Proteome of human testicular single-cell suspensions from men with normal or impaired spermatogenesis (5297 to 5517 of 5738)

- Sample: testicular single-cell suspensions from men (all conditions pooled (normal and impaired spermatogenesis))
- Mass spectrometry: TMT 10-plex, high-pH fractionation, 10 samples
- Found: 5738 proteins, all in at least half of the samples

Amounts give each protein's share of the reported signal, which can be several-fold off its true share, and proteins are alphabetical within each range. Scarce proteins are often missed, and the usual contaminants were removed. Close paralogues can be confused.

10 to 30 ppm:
gene_name,description
ACP2,Lysosomal acid phosphatase
ACSL5,Long-chain-fatty-acid--CoA ligase 5
AKAP17A,A-kinase anchor protein 17A
ALMS1,Centrosome-associated protein ALMS1
ASB1,Ankyrin repeat and SOCS box protein 1
ASPM,Abnormal spindle-like microcephaly-associated protein
ATG13,Autophagy-related protein 13
ATP6V0C,V-type proton ATPase 16 kDa proteolipid subunit c
BARD1,BRCA1-associated RING domain protein 1
BICRA,BRD4-interacting chromatin-remodeling complex-associated protein
C18orf21,UPF0711 protein C18orf21
C1orf202,Uncharacterized protein C1orf202
C20orf144,Uncharacterized protein C20orf144
CABIN1,Calcineurin-binding protein cabin-1
CCDC8,Coiled-coil domain-containing protein 8
CCNL2,Cyclin-L2
CCNY,Cyclin-Y
CCP110,Centriolar coiled-coil protein of 110 kDa
CDC42EP1,Cdc42 effector protein 1
CDCA8,Borealin
CDR2L,Cerebellar degeneration-related protein 2-like
CDYL2,Chromodomain Y-like protein 2
CEP76,Centrosomal protein of 76 kDa
CFAP184,Cilia- and flagella-associated protein 184
CFAP58,Cilia- and flagella-associated protein 58
CHM,Rab proteins geranylgeranyltransferase component A 1
CLN5,Bis(monoacylglycero)phosphate synthase CLN5
CLXN,Calaxin
CMC1,COX assembly mitochondrial protein homolog
CPS1,"Carbamoyl-phosphate synthase [ammonia], mitochondrial"
CRMP1,Dihydropyrimidinase-related protein 1
DAPK3,Death-associated protein kinase 3
DCX,Neuronal migration protein doublecortin
DERPC,Decreased expression in renal and prostate cancer protein
DGKE,Diacylglycerol kinase epsilon
DHX57,Putative ATP-dependent RNA helicase DHX57
DICER1,Endoribonuclease Dicer
DNAI2,Dynein axonemal intermediate chain 2
DNAJB4,DnaJ homolog subfamily B member 4
DPY19L1,Protein C-mannosyl-transferase DPY19L1
EFCAB7,EF-hand calcium-binding domain-containing protein 7
EI24,Etoposide-induced protein 2.4 homolog
EMC3,ER membrane protein complex subunit 3
ENPP5,Ectonucleotide pyrophosphatase/phosphodiesterase family member 5
ESPL1,Separin
ETHE1,"Persulfide dioxygenase ETHE1, mitochondrial"
EXOSC4,Exosome complex component RRP41
FAM210A,Protein FAM210A
FAS,Tumor necrosis factor receptor superfamily member 6
FASTKD5,"FAST kinase domain-containing protein 5, mitochondrial"
FBXO2,F-box only protein 2
GABPB2,GA-binding protein subunit beta-2
GAS7,Growth arrest-specific protein 7
GEMIN2,Gem-associated protein 2
GEMIN6,Gem-associated protein 6
GET1,Guided entry of tail-anchored proteins factor 1
GFOD2,Glucose-fructose oxidoreductase domain-containing protein 2
GGN,Gametogenetin
GID8,Glucose-induced degradation protein 8 homolog
GLRX5,"Glutaredoxin-related protein 5, mitochondrial"
GMFG,Glia maturation factor gamma
GNA12,Guanine nucleotide-binding protein subunit alpha-12
GNG7,Guanine nucleotide-binding protein G(I)/G(S)/G(O) subunit gamma-7
GOLGA8IP,Putative golgin subfamily A member 8I
GPBP1,Vasculin
GRAMD1B,Protein Aster-B
GTSF1L/PKN3,Gametocyte-specific factor 1-like
GYPC/CNTNAP2,Glycophorin-C
HEATR5B,HEAT repeat-containing protein 5B
HEXIM1,Protein HEXIM1
HIDE1,Protein HIDE1
HTATIP2,Protein HTATIP2
IGHMBP2,DNA-binding protein SMUBP-2
IKBKB,Inhibitor of nuclear factor kappa-B kinase subunit beta
IL13RA2,Interleukin-13 receptor subunit alpha-2
INCENP,Inner centromere protein
ITGB2,Integrin beta-2
KDM5A,Lysine-specific demethylase 5A
KIF18A,Kinesin-like protein KIF18A
KIFAP3,Kinesin-associated protein 3
KIN,DNA/RNA-binding protein KIN17
KLHL12/KLHL18/KLHL20,Kelch-like protein 12
LDHAL6A,L-lactate dehydrogenase A-like 6A
LMBRD2,G-protein coupled receptor-associated protein LMBRD2
LPCAT1,Lysophosphatidylcholine acyltransferase 1
LRRC41,Leucine-rich repeat-containing protein 41
LRRFIP1,Leucine-rich repeat flightless-interacting protein 1
LSM14A,Protein LSM14 homolog A
LSM5,U6 snRNA-associated Sm-like protein LSm5
LYRM2,LYR motif-containing protein 2
MAP3K7,Mitogen-activated protein kinase kinase kinase 7
MAP9,Microtubule-associated protein 9
MAPK8,Mitogen-activated protein kinase 8
MB21D2,Nucleotidyltransferase MB21D2
MBLAC2,Acyl-coenzyme A thioesterase MBLAC2
MEIOB,Meiosis-specific with OB domain-containing protein
MGAT2,"Alpha-1,6-mannosyl-glycoprotein 2-beta-N-acetylglucosaminyltransferase"
MIS12,Protein MIS12 homolog
MOCS3,Adenylyltransferase and sulfurtransferase MOCS3
MPP1,55 kDa erythrocyte membrane protein
MRM3,"rRNA methyltransferase 3, mitochondrial"
MRPL16,Large ribosomal subunit protein uL16m
MRPL20,Large ribosomal subunit protein bL20m
MRPL27,Large ribosomal subunit protein bL27m
MRPL4,Large ribosomal subunit protein uL4m
MRPL40,Large ribosomal subunit protein mL40
MRPS18B,Small ribosomal subunit protein mS40
MRPS30,Large ribosomal subunit protein mL65
MT-ND2,NADH-ubiquinone oxidoreductase chain 2
MYD88,Myeloid differentiation primary response protein MyD88
MYO18B,Unconventional myosin-XVIIIb
NARS2,Asparaginyl-tRNA synthetase
NEK7,Serine/threonine-protein kinase Nek7
NFX1,Transcriptional repressor NF-X1
NOL4,Nucleolar protein 4
NR3C1,Glucocorticoid receptor
OR2T11,Olfactory receptor 2T11
OTUD3,OTU domain-containing protein 3
PAGE1,P antigen family member 1
PAPOLG,Poly(A) polymerase gamma
PECAM1,Platelet endothelial cell adhesion molecule
PFKFB2,"6-phosphofructo-2-kinase/fructose-2,6-bisphosphatase 2"
PIGG,"GPI ethanolamine phosphate transferase 2, catalytic subunit"
PIP4P1,"Type 1 phosphatidylinositol 4,5-bisphosphate 4-phosphatase"
POLA2,DNA polymerase alpha subunit B
POLR2M,DNA-directed RNA polymerase II subunit GRINL1A
PPFIBP2,Liprin-beta-2
PPIL2,RING-type E3 ubiquitin-protein ligase PPIL2
PPIP5K1,Inositol hexakisphosphate and diphosphoinositol-pentakisphosphate kinase 1
PRKD1/PRKD3,Serine/threonine-protein kinase D1
PRSS37,Probable inactive serine protease 37
PSMG4,Proteasome assembly chaperone 4
PSPH,Phosphoserine phosphatase
PYCR3,Pyrroline-5-carboxylate reductase 3
RAB3IL1,Guanine nucleotide exchange factor for Rab-3A
RABGEF1,Rab5 GDP/GTP exchange factor
RAD17,Cell cycle checkpoint protein RAD17
RALGAPA2,Ral GTPase-activating protein subunit alpha-2
RASA2,Ras GTPase-activating protein 2
RHPN2/RHPN2P1,Rhophilin-2
RNF167,E3 ubiquitin-protein ligase RNF167
RP9,Retinitis pigmentosa 9 protein
RSBN1L,Lysine-specific demethylase RSBN1L
SARDH,"Sarcosine dehydrogenase, mitochondrial"
SARM1,NAD(+) hydrolase SARM1
SCAMP2,Secretory carrier-associated membrane protein 2
SCLT1,Sodium channel and clathrin linker 1
SDC2,Syndecan-2
SELENOW,Selenoprotein W
SH3KBP1,SH3 domain-containing kinase-binding protein 1
SHARPIN,Sharpin
SHC1,SHC-transforming protein 1
SLC16A7,Monocarboxylate transporter 2
SLC4A2/SLC4A3,Anion exchange protein 2
SMIM7,Small integral membrane protein 7
SNX21,Sorting nexin-21
SOAT1,Sterol O-acyltransferase 1
SOX6/SOX5/SOX13,Transcription factor SOX-6
SPAG16,Sperm-associated antigen 16 protein
SPAG8,Sperm-associated antigen 8
SPATA31F3,Protein SPATA31F3
SPRYD4,SPRY domain-containing protein 4
SSH3,Protein phosphatase Slingshot homolog 3
SULT1A4/SULT1A3,Sulfotransferase 1A4
SUV39H2,Histone-lysine N-methyltransferase SUV39H2
TAF12,Transcription initiation factor TFIID subunit 12
TAF4,Transcription initiation factor TFIID subunit 4
TDRD5,Tudor domain-containing protein 5
TENT4B,Terminal nucleotidyltransferase 4B
TEX13A,Testis-expressed protein 13A
THOC7,THO complex subunit 7
TMEM106B,Transmembrane protein 106B
TMEM161B,Transmembrane protein 161B
TMEM191B/TMEM191C,Transmembrane protein 191B
TMEM231,Transmembrane protein 231
TMEM63A,Mechanosensitive cation channel TMEM63A
TMPRSS12,Transmembrane protease serine 12
TRAPPC2B/TRAPPC2,Trafficking protein particle complex subunit 2B
TRIM21,E3 ubiquitin-protein ligase TRIM21
TRIM56,E3 ubiquitin-protein ligase TRIM56
TRIML1,Probable E3 ubiquitin-protein ligase TRIML1
TRMT10A,tRNA methyltransferase 10 homolog A
TYMP,Thymidine phosphorylase
UBAC1,Ubiquitin-associated domain-containing protein 1
UBE2F,NEDD8-conjugating enzyme UBE2F
UBL3,Ubiquitin-like protein 3
UTP6,U3 small nucleolar RNA-associated protein 6 homolog
VKORC1L1,Vitamin K epoxide reductase complex subunit 1-like protein 1
VPS37C,Vacuolar protein sorting-associated protein 37C
XPC,DNA repair protein complementing XP-C cells
ZBTB43,Zinc finger and BTB domain-containing protein 43
ZFC3H1,Zinc finger C3H1 domain-containing protein
ZHX3,Zinc fingers and homeoboxes protein 3
ZMYM3,Zinc finger MYM-type protein 3
ZNF292,Zinc finger protein 292
ZNF592,Zinc finger protein 592
ZNF597,Zinc finger protein 597
ZNF598,E3 ubiquitin-protein ligase ZNF598

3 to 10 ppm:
gene,name
ASAP3,"Arf-GAP with SH3 domain, ANK repeat and PH domain-containing protein 3"
CCDC174,Coiled-coil domain-containing protein 174
CHMP1B,Charged multivesicular body protein 1b
COMMD8,COMM domain-containing protein 8
EVI5,Ecotropic viral integration site 5 protein homolog
FAM241A,Uncharacterized protein FAM241A
FSTL1,Follistatin-related protein 1
GPX8,Probable glutathione peroxidase 8
KLHL36,Kelch-like protein 36
MED26,Mediator of RNA polymerase II transcription subunit 26
MTX3,Metaxin-3
NBEAL1,Neurobeachin-like protein 1
NDUFAF1,"Complex I intermediate-associated protein 30, mitochondrial"
NGDN,Neuroguidin
RAB24,Ras-related protein Rab-24
RNFT1,E3 ubiquitin-protein ligase RNFT1
SENP8,Sentrin-specific protease 8
SPACA3,Sperm acrosome membrane-associated protein 3
SYN2/SYN3,Synapsin-2
TMEM14C,Transmembrane protein 14C
USP48,Ubiquitin carboxyl-terminal hydrolase 48
ZC3H3,Zinc finger CCCH domain-containing protein 3
ZNF143/ZNF76,Zinc finger protein 143